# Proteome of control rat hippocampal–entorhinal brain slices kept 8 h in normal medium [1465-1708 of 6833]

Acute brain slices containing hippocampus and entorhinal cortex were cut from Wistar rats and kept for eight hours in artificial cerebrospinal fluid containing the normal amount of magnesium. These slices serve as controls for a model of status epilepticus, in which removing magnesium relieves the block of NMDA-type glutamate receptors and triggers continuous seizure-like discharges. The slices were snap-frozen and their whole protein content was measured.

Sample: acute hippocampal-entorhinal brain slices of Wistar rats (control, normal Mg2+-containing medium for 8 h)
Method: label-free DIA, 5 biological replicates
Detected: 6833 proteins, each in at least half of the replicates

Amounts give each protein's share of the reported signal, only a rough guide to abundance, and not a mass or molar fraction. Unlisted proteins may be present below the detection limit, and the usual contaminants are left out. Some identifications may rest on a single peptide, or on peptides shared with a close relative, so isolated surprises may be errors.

Aldh1l1 (Cytosolic 10-formyltetrahydrofolate dehydrogenase) [P28037]: 90 ppm; Psmd6 (26S proteasome non-ATPase regulatory subunit 6) [Q6PCT9]: 90 ppm; Xpnpep1 (Xaa-Pro aminopeptidase 1) [O54975]: 90 ppm; Sacm1l (Phosphatidylinositol-3-phosphatase SAC1) [Q9ES21]: 90 ppm; Pde1b (Dual specificity calcium/calmodulin-dependent 3',5'-cyclic nucleotide phosphodiesterase 1B) [Q01066]: 90 ppm; Lhpp (Phospholysine phosphohistidine inorganic pyrophosphate phosphatase) [Q5I0D5]: 90 ppm; Kif15 (Kinesin-like protein KIF15) [Q7TSP2]: 90 ppm; Strap (Serine-threonine kinase receptor-associated protein) [Q5XIG8]: 90 ppm; Glod4 (Glyoxalase domain-containing protein 4) [Q5I0D1]: 89 ppm; Flot2 (Flotillin-2) [Q9Z2S9]: 89 ppm; A0A8I5Y1J2 (Peptidyl-prolyl cis-trans isomerase): 89 ppm; Fn3krp (Protein-ribulosamine 3-kinase) [B2RYN1]: 89 ppm; Hmgcs1 (Hydroxymethylglutaryl-CoA synthase, cytoplasmic) [P17425]: 89 ppm; Cbr1 (Carbonyl reductase [NADPH] 1) [P47727]: 89 ppm; B5DFI9 (Protein-serine/threonine kinase): 89 ppm; Rhot1 (Ras homolog family member T1) [A0A0G2K777]: 89 ppm; Hnrnph1 (Heterogeneous nuclear ribonucleoprotein H) [Q8VHV7]: 89 ppm; Pdk2 ([Pyruvate dehydrogenase (acetyl-transferring)] kinase isozyme 2, mitochondrial) [Q64536]: 89 ppm; Arf4 (ADP-ribosylation factor 4) [P61751]: 89 ppm; Rap1gap (Rap1 GTPase-activating protein) [F1LV89]: 89 ppm; Agpat3 (1-acylglycerol-3-phosphate O-acyltransferase 3) [G3V648]: 88 ppm; Lypla2 (Acyl-protein thioesterase 2) [Q9QYL8]: 88 ppm.
Timm10 (Mitochondrial import inner membrane translocase subunit Tim10) [P62074]: 88 ppm; Mecr (Enoyl-[acyl-carrier-protein] reductase, mitochondrial) [Q9Z311]: 88 ppm; Usp14 (Ubiquitin carboxyl-terminal hydrolase) [A0A8I5ZY29]: 88 ppm; Atcay (Caytaxin) [Q1M168]: 88 ppm; Cask (Peripheral plasma membrane protein CASK) [Q62915]: 88 ppm; Kcnd3 (A-type voltage-gated potassium channel KCND3) [Q62897]: 88 ppm; Por (NADPH--cytochrome P450 reductase) [P00388]: 88 ppm; A0A0G2JUI0 (Talin 2): 87 ppm; Cspg5 (Chondroitin sulfate proteoglycan 5) [Q9ERQ6]: 87 ppm; Lrrc47 (Leucine-rich repeat-containing 47) [F1LT49]: 87 ppm; Tmx2 (Thioredoxin-related transmembrane protein 2) [Q5XIK2]: 87 ppm; Nrxn1 (Neurexin-1) [Q63372]: 87 ppm; Ptgr2 (Prostaglandin reductase 2) [Q5BK81]: 87 ppm; Slc6a15 (Sodium-dependent neutral amino acid transporter B(0)AT2) [Q08469]: 87 ppm; Afg3l2 (AFG3-like matrix AAA peptidase subunit 2) [F1LN92]: 87 ppm; Grin2b (Glutamate receptor ionotropic, NMDA 2B) [Q00960]: 87 ppm; Dtd1 (D-aminoacyl-tRNA deacylase) [B0K014]: 87 ppm; Strn (Striatin) [P70483]: 87 ppm; A0A8I5Y4J3 (Tubulin, alpha 1c): 87 ppm; Pdap1 (28 kDa heat- and acid-stable phosphoprotein) [Q62785]: 86 ppm; Zng1 (Zinc-regulated GTPase metalloprotein activator 1) [Q99MB4]: 86 ppm; Ppfia3 (Liprin-alpha-3) [Q91Z79]: 86 ppm.
Rpl6 (Large ribosomal subunit protein eL6) [P21533]: 86 ppm; Mtarc2 (Mitochondrial amidoxime reducing component 2) [O88994]: 86 ppm; Grm3 (Metabotropic glutamate receptor 3) [P31422]: 86 ppm; Rabl6 (RAB, member RAS oncogene family-like 6) [D3ZKQ4]: 85 ppm; Tmem33 (Transmembrane protein 33) [Q9Z142]: 85 ppm; Dpp7 (Dipeptidyl peptidase 2) [Q9EPB1]: 85 ppm; S100a1 (Protein S100-A1) [P35467]: 85 ppm; Slc24a2 (Sodium/potassium/calcium exchanger 2) [O54701]: 85 ppm; Sec61a2 (SEC61 translocon subunit alpha 2) [D3ZEH3]: 85 ppm; Slc27a4 (Solute carrier family 27 (Fatty acid transporter), member 4) [G3V7V3]: 85 ppm; Calu (Calumenin) [O35783]: 85 ppm; Psap (Prosaposin) [P10960]: 85 ppm; Rock2 (Rho-associated protein kinase 2) [Q62868]: 85 ppm; Ptpn11 (Tyrosine-protein phosphatase non-receptor type 11) [P41499]: 85 ppm; Cul2 (Cullin 2) [A0A8I6G8I6]: 84 ppm; Rpl34 (60S ribosomal protein L34) [D4A4W9]: 84 ppm; Rps26 (Small ribosomal subunit protein eS26) [P62856]: 84 ppm; Aco1 (Cytoplasmic aconitate hydratase) [Q63270]: 84 ppm; Folh1 (Glutamate carboxypeptidase 2) [P70627]: 84 ppm; Uso1 (General vesicular transport factor p115) [P41542]: 84 ppm; Sh3gl3 (Endophilin-A3) [O35180]: 84 ppm; Nbea (Neurobeachin) [A0A8I6AP41]: 84 ppm.
Eif3b (Eukaryotic translation initiation factor 3 subunit B) [Q4G061]: 84 ppm; Eps15l1 (Epidermal growth factor receptor pathway substrate 15-like 1) [A0A8I6A726]: 84 ppm; Elavl4 (ELAV-like protein 4) [O09032]: 84 ppm; Higd1a (HIG1 domain family member 1A, mitochondrial) [Q8VH49]: 83 ppm; Atad1 (Outer mitochondrial transmembrane helix translocase) [Q505J9]: 83 ppm; Hapln4 (Hyaluronan and proteoglycan link protein 4) [D3Z9H2]: 83 ppm; Gspt1 (G1 to S phase transition 1) [Q6AYD5]: 83 ppm; Ipo7 (Importin 7) [D4AE96]: 83 ppm; Trappc6b (Trafficking protein particle complex 6B (Predicted)) [D3ZES2]: 83 ppm; Tra2b (Transformer-2 protein homolog beta) [P62997]: 83 ppm; Tmx4 (Thioredoxin domain containing 13) [G3V912]: 83 ppm; Gnai3 (Guanine nucleotide-binding protein G(i) subunit alpha-3) [P08753]: 83 ppm; Pip5k1a (Phosphatidylinositol 4-phosphate 5-kinase type-1 alpha) [D3ZSI8]: 83 ppm; Pacsin2 (Protein kinase C and casein kinase substrate in neurons 2 protein) [Q9QY17]: 82 ppm; Upf1 (UPF1, RNA helicase and ATPase) [A0A0U1RS25]: 82 ppm; Etl4 (Enhancer trap locus 4) [A0A8I6GEH8]: 82 ppm; Pex5l (PEX5-related protein) [Q925N3]: 82 ppm; Kcnma1 (Calcium-activated potassium channel subunit alpha-1) [Q62976]: 81 ppm; Gatd1 (Glutamine amidotransferase class 1 domain-containing 1) [M0R4Z8]: 81 ppm; Camk4 (Calcium/calmodulin-dependent protein kinase type IV) [P13234]: 81 ppm; Sult4a1 (Sulfotransferase 4A1) [P63047]: 81 ppm; Xpo7 (Exportin 7) [A0A0G2JWA3]: 81 ppm.
Mtcl3 (SOGA family member 3) [A0A8I6A680]: 81 ppm; Erc2 (ERC protein 2) [Q8K3M6]: 81 ppm; Dlgap1 (Disks large-associated protein 1) [P97836]: 81 ppm; Hdlbp (Vigilin) [Q9Z1A6]: 81 ppm; Rgs7 (Regulator of G-protein signaling 7) [P49803]: 81 ppm; Srm (Spermidine synthase) [M0RCX8]: 81 ppm; Fam98b (Family with sequence similarity 98, member B) [D4AE02]: 81 ppm; D3ZZU4 (Transmembrane protein 160): 81 ppm; Nutf2 (Nuclear transport factor 2) [P61972]: 80 ppm; Pccb (Propionyl-CoA carboxylase beta chain, mitochondrial) [P07633]: 80 ppm; Trappc5 (Trafficking protein particle complex subunit 5) [B0BNE3]: 80 ppm; Arhgef2 (Rho guanine nucleotide exchange factor 2) [Q5FVC2]: 80 ppm; Pip4k2a (Phosphatidylinositol 5-phosphate 4-kinase type-2 alpha) [Q9R0I8]: 80 ppm; Tpd52 (Tumor protein D52) [A0A0G2K865]: 80 ppm; Mpst (3-mercaptopyruvate sulfurtransferase) [P97532]: 80 ppm; Lta4h (Leukotriene A-4 hydrolase) [P30349]: 80 ppm; Hpcal1 (Hippocalcin-like protein 1) [P62749]: 80 ppm; Pi4ka (Phosphatidylinositol 4-kinase alpha) [O08662]: 80 ppm; B2RZD1 (Protein transport protein Sec61 subunit beta): 80 ppm; Rraga (Ras-related GTP-binding protein A) [Q63486]: 80 ppm; Farp1 (FERM, ARHGEF and pleckstrin domain-containing protein 1) [F1LYQ8]: 80 ppm; Ppp2ca (Serine/threonine-protein phosphatase 2A catalytic subunit alpha isoform) [P63331]: 80 ppm.
Mark3 (MAP/microtubule affinity-regulating kinase 3) [Q8VHF0]: 79 ppm; A0A8I6GMG5 (Secretion-associated, Ras-related GTPase 1A): 79 ppm; Crk (Adapter molecule crk) [Q63768]: 79 ppm; Mcts1 (Malignant T-cell-amplified sequence 1) [Q4G009]: 79 ppm; Eif4a3 (Eukaryotic initiation factor 4A-III) [Q3B8Q2]: 79 ppm; Btbd17 (BTB domain-containing 17) [D4A8L9]: 79 ppm; Sf3b1 (Splicing factor 3b, subunit 1) [G3V7T6]: 79 ppm; Ckap5 (Cytoskeleton-associated protein 5) [A0A8I6ALB1]: 79 ppm; Fah (Fumarylacetoacetase) [P25093]: 79 ppm; Ddx6 (RNA helicase) [D3ZD73]: 79 ppm; Rap1a (Ras-related protein Rap-1A) [P62836]: 79 ppm; Cdk5 (Cyclin-dependent kinase 5) [Q03114]: 79 ppm; Kif5c (Kinesin heavy chain isoform 5C) [P56536]: 79 ppm; Wbp2 (WW domain-binding protein 2) [Q8R478]: 79 ppm; Arhgap44 (Rho GTPase-activating protein 44) [F1LQX4]: 79 ppm; Gcdh (Glutaryl-CoA dehydrogenase) [A0A8I5ZN89]: 79 ppm; D3ZSL2 (Costars family protein ABRACL): 79 ppm; Klc1 (Kinesin light chain 1) [P37285]: 79 ppm; Rpl29 (Large ribosomal subunit protein eL29) [P25886]: 78 ppm; Aldh4a1 (Delta-1-pyrroline-5-carboxylate dehydrogenase, mitochondrial) [P0C2X9]: 78 ppm; Mat2b (Methionine adenosyltransferase 2 subunit beta) [Q5U2R0]: 78 ppm; Rab3gap1 (Rab3 GTPase-activating protein catalytic subunit) [P69735]: 78 ppm.
Fbxw9 (F-box and WD repeat domain-containing 9) [F1MAM1]: 78 ppm; Vars1 (Valine--tRNA ligase) [Q04462]: 78 ppm; Wdr13 (WD repeat-containing protein 13) [G3V6Q3]: 78 ppm; I6LBX7 (Protocadherin gamma b8): 78 ppm; Slc4a8 (Electroneutral sodium bicarbonate exchanger 1) [Q6RVG2]: 78 ppm; Epm2aip1 (EPM2A-interacting protein 1) [F1M471]: 78 ppm; Rars1 (Arginine--tRNA ligase, cytoplasmic) [P40329]: 78 ppm; Exoc8 (Exocyst complex component 8) [O54924]: 78 ppm; Ampd2 (AMP deaminase 2) [Q02356]: 78 ppm; Ptk2 (Focal adhesion kinase 1) [O35346]: 78 ppm; Vcpip1 (Deubiquitinating protein VCPIP1) [Q8CF97]: 78 ppm; D3ZT16 (MAP6 domain-containing 1): 78 ppm; Gnal (Guanine nucleotide-binding protein G(olf) subunit alpha) [P38406]: 78 ppm; Col1a1 (Collagen alpha-1(I) chain) [P02454]: 78 ppm; A0A8I6A4X2 (AP complex subunit beta): 77 ppm; Adgrl1 (Adhesion G protein-coupled receptor L1) [O88917]: 77 ppm; Usp7 (Ubiquitin carboxyl-terminal hydrolase 7) [Q4VSI4]: 77 ppm; Gabbr2 (Gamma-aminobutyric acid type B receptor subunit 2) [O88871]: 77 ppm; Acaa2 (3-ketoacyl-CoA thiolase, mitochondrial) [P13437]: 77 ppm; Kbtbd11 (Kelch repeat and BTB domain-containing 11) [D4A5J1]: 77 ppm; Thop1 (Thimet oligopeptidase) [P24155]: 77 ppm; Dync1i2 (Cytoplasmic dynein 1 intermediate chain 2) [Q62871]: 77 ppm.
Padi2 (Protein-arginine deiminase type-2) [P20717]: 77 ppm; Shank3 (SH3 and multiple ankyrin repeat domains protein 3) [Q9JLU4]: 77 ppm; Cmas (N-acylneuraminate cytidylyltransferase) [P69060]: 77 ppm; Kif1a (Kinesin-like protein KIF1A) [F1M4A4]: 77 ppm; Gabrb3 (Gamma-aminobutyric acid receptor subunit beta-3) [P63079]: 77 ppm; Srr (Serine racemase) [Q76EQ0]: 76 ppm; Ptbp2 (Polypyrimidine tract-binding protein 2) [Q66H20]: 76 ppm; Ppfia1 (PTPRF-interacting protein alpha 1) [A0A1B0GWS0]: 76 ppm; Exog (Endonuclease G-like 1 (Predicted), isoform CRA_d) [D3ZTW9]: 76 ppm; Arhgap5 (Rho GTPase activating protein 5) [A0A0G2K7N9]: 76 ppm; Pdcd6 (Programmed cell death protein 6) [G3V7W1]: 76 ppm; Lrp1 (Prolow-density lipoprotein receptor-related protein 1) [G3V928]: 76 ppm; Rab3b (Ras-related protein Rab-3B) [Q63941]: 76 ppm; Nrxn3 (Neurexin-3) [Q07310]: 76 ppm; Usp9x (Ubiquitinyl hydrolase 1) [A0A0G2K2C7]: 76 ppm; Paics (Bifunctional phosphoribosylaminoimidazole carboxylase/phosphoribosylaminoimidazole succinocarboxamide synthetase) [P51583]: 76 ppm; Nptxr (Neuronal pentraxin receptor) [O35764]: 76 ppm; Hadh (Hydroxyacyl-coenzyme A dehydrogenase, mitochondrial) [Q9WVK7]: 76 ppm; Kalrn (Kalirin) [P97924]: 76 ppm; Unc13a (Protein unc-13 homolog A) [Q62768]: 76 ppm; Exoc4 (Exocyst complex component 4) [Q62824]: 76 ppm; Ilf3 (Interleukin enhancer-binding factor 3) [Q9JIL3]: 76 ppm.
Snrpe (Small nuclear ribonucleoprotein E) [D3ZSP1]: 76 ppm; Q99N76 (Transient receptor potential Ca2+ channel 6C): 75 ppm; Fdps (Farnesyl pyrophosphate synthase) [P05369]: 75 ppm; Myef2 (Myelin expression factor 2) [A0A0G2K402]: 75 ppm; Vcl (Vinculin) [P85972]: 75 ppm; Cyp46a1 (Cytochrome P450, family 46, subfamily a, polypeptide 1) [F7EN52]: 75 ppm; Slc6a9 (Sodium- and chloride-dependent glycine transporter 1) [P28572]: 75 ppm; B0BMX3 (S100 calcium binding protein A16 (Predicted), isoform CRA_a): 75 ppm; Gdpd1 (Lysophospholipase D GDPD1) [Q0VGK4]: 75 ppm; Brsk1 (Serine/threonine-protein kinase BRSK1) [B2DD29]: 75 ppm; Eefsec (Eukaryotic elongation factor, selenocysteine-tRNA-specific) [A0A8I6AN39]: 75 ppm; Aplp1 (Amyloid beta precursor-like protein 1) [A0A8I6AD03]: 75 ppm; Ppp1r9a (Neurabin-1) [O35867]: 75 ppm; Scrn2 (Secernin-2) [Q6AYR8]: 75 ppm; Ptk2b (Protein-tyrosine kinase 2-beta) [P70600]: 75 ppm; Mt3 (Metallothionein-3) [P37361]: 75 ppm; Rgs7bp (Regulator of G-protein signaling 7-binding protein) [Q5FVH8]: 75 ppm; Ipo5 (Importin 5) [D4A781]: 75 ppm; Ogdhl (2-oxoglutarate dehydrogenase-like, mitochondrial) [D3ZQD3]: 75 ppm; Sec31a (Protein transport protein Sec31A) [Q9Z2Q1]: 74 ppm; Hars1 (Histidine--tRNA ligase, cytoplasmic) [Q4QQV4]: 74 ppm; Prrt2 (Proline-rich transmembrane protein 2) [D3ZFB6]: 74 ppm.
Slc16a1 (Monocarboxylate transporter 1) [P53987]: 74 ppm; Sirt5 (NAD-dependent protein deacylase sirtuin-5, mitochondrial) [Q68FX9]: 74 ppm; Epha7 (Ephrin type-A receptor 7) [P54759]: 74 ppm; Gstt2 (Glutathione S-transferase theta-2) [P30713]: 74 ppm; Rab39a (RAB39, member RAS oncogene family (Predicted)) [D3ZZP2]: 74 ppm; Cpne4 (Copine 4) [A0A8I6GKR1]: 74 ppm; Grk3 (G protein-coupled receptor kinase 3) [P26819]: 74 ppm; Ap1g1 (AP-1 complex subunit gamma) [A0A8I5Y697]: 74 ppm; D3ZXP3 (Histone H2A): 74 ppm; Eif5 (Eukaryotic translation initiation factor 5) [Q07205]: 74 ppm; Atp5mpl (ATP synthase subunit ATP5MPL, mitochondrial) [D3Z9R8]: 74 ppm; Cntnap2 (Contactin-associated protein 2) [A0A8I6GH02]: 73 ppm; D3ZNZ9 (Histone H2B): 73 ppm; Srgap3 (SLIT-ROBO Rho GTPase-activating protein 3) [F1M5M9]: 73 ppm; Armc10 (Armadillo repeat-containing protein 10) [B1WBW4]: 73 ppm; Tmt1a (Methyltransferase-like 7A) [A0A8I6A343]: 73 ppm; Epn1 (Epsin-1) [O88339]: 73 ppm; Sik3 (Non-specific serine/threonine protein kinase) [M0RD40]: 73 ppm; Arcn1 (Coatomer subunit delta) [Q66H80]: 73 ppm; Galk1 (Galactokinase 1) [A0A8I6ARU6]: 73 ppm; Grpel1 (GrpE protein homolog 1, mitochondrial) [P97576]: 73 ppm; Prkaca (cAMP-dependent protein kinase catalytic subunit alpha) [P27791]: 73 ppm.
Psmc5 (26S proteasome regulatory subunit 8) [P62198]: 73 ppm; Sec24a (SEC24 homolog A, COPII coat complex component) [D3ZZA8]: 73 ppm; Atg7 (Ubiquitin-like modifier-activating enzyme ATG7) [Q641Y5]: 73 ppm; Q9Z2G3 (ATP-citrate (Pro-S-)-lyase): 73 ppm; Sh3bgrl (SH3 domain-binding glutamate-rich protein-like) [A0A8I6GHH3]: 73 ppm; Scamp3 (Secretory carrier-associated membrane protein) [E9PTW1]: 73 ppm; Myh9 (Myosin-9) [Q62812]: 73 ppm; Adgrf3 (Adhesion G protein-coupled receptor F3) [A0A096MKI0]: 73 ppm; A0A8I6A6J4 (Prefoldin subunit 1): 73 ppm; Prmt5 (Protein arginine N-methyltransferase 5) [D4A0E8]: 73 ppm; Appl1 (Adaptor protein, phosphotyrosine-interacting with PH domain and leucine zipper 1) [D3ZWA8]: 72 ppm; Adss2 (Adenylosuccinate synthetase isozyme 2) [D4AEP0]: 72 ppm; Ak3 (GTP:AMP phosphotransferase AK3, mitochondrial) [P29411]: 72 ppm; Oga (Protein O-GlcNAcase) [Q8VIJ5]: 72 ppm; Dcx (Neuronal migration protein doublecortin) [Q9ESI7]: 72 ppm; Akap5 (A-kinase anchor protein 5) [P24587]: 72 ppm; Rpl4-ps1 (60S ribosomal protein L4) [A0A8I6ASF5]: 72 ppm; Myrip (Rab effector MyRIP) [Q7TNY7]: 72 ppm; Nherf1 (Na(+)/H(+) exchange regulatory cofactor NHE-RF1) [Q9JJ19]: 72 ppm; Plpbp (Pyridoxal phosphate homeostasis protein) [D3ZCA0]: 72 ppm; B2RZ74 (U1 small nuclear ribonucleoprotein 70 kDa): 72 ppm; Ptprf (Receptor-type tyrosine-protein phosphatase F) [Q64604]: 72 ppm.
Mtdh (Protein LYRIC) [Q9Z1W6]: 71 ppm; Set (Protein SET) [Q63945]: 71 ppm.